Saccharomyces cerevisiae IML2 Inclusion body clearance protein IML2 [P47031]

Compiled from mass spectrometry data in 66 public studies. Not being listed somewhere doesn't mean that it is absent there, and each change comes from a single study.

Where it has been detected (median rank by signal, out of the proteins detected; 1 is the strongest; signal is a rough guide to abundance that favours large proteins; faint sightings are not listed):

- cultured cells — rank 1600 of 3500 (52 studies, middle half 1200 to 2000)
- meiotic cells — rank 1500 of 2600 (1 study)

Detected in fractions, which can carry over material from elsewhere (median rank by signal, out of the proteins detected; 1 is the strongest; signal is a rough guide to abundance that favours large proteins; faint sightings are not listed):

- cultured cells, vacuoles — rank 120 of 1200 (2 studies, 110 to 120)
- cultured cells, chromatin — rank 640 of 4600 (1 study)

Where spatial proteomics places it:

- cytosol — yeast cells

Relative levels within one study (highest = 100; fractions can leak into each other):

- fractions of cultured cells: 6,000 g pellet 100, 3,000 g pellet 85, 12,000 g pellet 74, 24,000 g pellet 71, down to cytosol 1

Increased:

- tunicamycin (4 h) vs untreated [wild-type Saccharomyces cerevisiae cells grown in SCD medium]: 2.8x (n=4)
- rpn4 deletion vs wild type, both untreated [wild-type Saccharomyces cerevisiae cells grown in SCD medium]: 1.9x (n=4)
- ups1Δ vs wild type [Saccharomyces cerevisiae cells grown in synthetic complete glucose medium]: 2.1x (n=4)
- 42 °C for 60 min vs 25 °C, Hsf1-depleted Msn2/4-deleted cells [Saccharomyces cerevisiae cells]: 2.9x (n=3)
- 37 °C for 60 min vs 25 °C, Hsf1-depleted Msn2/4-deleted cells [Saccharomyces cerevisiae cells]: 8.6x (n=3)
- heat stress (39 C) vs unstressed [formaldehyde cross-linked total lysate (low-speed clarified) of Saccharomyces cerevisiae cells expressing Myc-tagged Tpk3]: 1.6x (n=3)
- 2 h glycerol at 37°C vs glucose, wild type [Saccharomyces cerevisiae BY4741 cells]: 1.7x (n=4)
- 2 ug/ml tunicamycin (3 h) vs untreated [whole-cell homogenate of Saccharomyces cerevisiae (strain SSY122) cells grown in SCD medium]: 2.5x (n=3)
- 37 °C vs 23 °C in wild type [mitochondria isolated from Saccharomyces cerevisiae YPH499 cells]: 2.1x (n=4)

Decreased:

- 46 °C for 10 min vs 25 °C [soluble fraction of Saccharomyces cerevisiae cultures]: 5.6x (n=3)
- 46 °C for 30 min vs 25 °C [soluble fraction of Saccharomyces cerevisiae cultures]: quantified only in 25 °C (n=3)
- two-compartment scale-down system with glucose gradients vs single well-mixed chemostat [glucose-limited chemostat cultures of Saccharomyces cerevisiae CEN.PK113-7D]: 1.5x (n=18)
- Zeocin vs untreated, in wild-type cells [whole-cell extract of alpha-factor G1-arrested Saccharomyces cerevisiae cells]: 1.3x (n=3)
- Zeocin vs untreated, in arp8 deletion cells [whole-cell extract of alpha-factor G1-arrested Saccharomyces cerevisiae cells]: 1.4x (n=3)
- oleate vs glucose as carbon source [whole cells of Saccharomyces cerevisiae strain BY4741]: 2.1x (n=4)

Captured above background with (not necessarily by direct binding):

- GFP-Sgt1 pull-down vs GFP alone, at 30 °C [anti-GFP pull-downs from Saccharomyces cerevisiae cells expressing GFP or GFP-Sgt1]: 2.2x (n=4)
- GFP-Sgt1 pull-down vs GFP alone, after heat shock at 42 °C for 30 min [anti-GFP pull-downs from Saccharomyces cerevisiae cells expressing GFP or GFP-Sgt1]: 3x (n=4)
- Taf2-Flag pull-down vs untagged strain [anti-FLAG pull-downs from Saccharomyces cerevisiae cells]: 2.1x (n=3)
- Hsp78-GFP pull-down vs control pull-down, both in rho0 cells [anti-GFP pull-downs from Saccharomyces cerevisiae rho0 cells lacking mitochondrial DNA grown in galactose medium]: quantified only in rho0 Hsp78-GFP (n=4)

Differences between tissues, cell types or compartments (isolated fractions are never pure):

- Elo3-isolated ER membranes vs whole cell lysate [Saccharomyces cerevisiae cells expressing Elo3 bait grown in SCD complete medium]: 1.4x higher (n=3)
- Rtn1-isolated ER membranes vs whole cell lysate [Saccharomyces cerevisiae cells expressing Rtn1 bait grown in SCD complete medium]: 1.4x higher (n=3)

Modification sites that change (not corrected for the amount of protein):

- S265 phosphorylation (P47031): 8 days of starvation vs exponential growth, both untreated [Saccharomyces cerevisiae cells grown in SD medium]: quantified only in day 8 untreated (n=3)
- S265 phosphorylation (P47031): heat shock vs exponential growth, both untreated [Saccharomyces cerevisiae cells grown in SD medium]: quantified only in heat shock untreated (n=3)
- S268 phosphorylation (P47031): heat shock vs exponential growth, both untreated [Saccharomyces cerevisiae cells grown in SD medium]: 3.1x higher (n=3)
- S383 phosphorylation (P47031): nitrogen starvation vs exponential growth, wild type [Saccharomyces cerevisiae wild-type cells grown in synthetic dextrose complete medium]: 1.6x higher (n=6)
- S383 phosphorylation (P47031): starvation vs exponential growth [Saccharomyces cerevisiae BY4741 cells]: 4.3x lower (n=2)
- T380 phosphorylation (P47031): starvation vs exponential growth [Saccharomyces cerevisiae BY4741 cells]: 3.8x lower (n=2)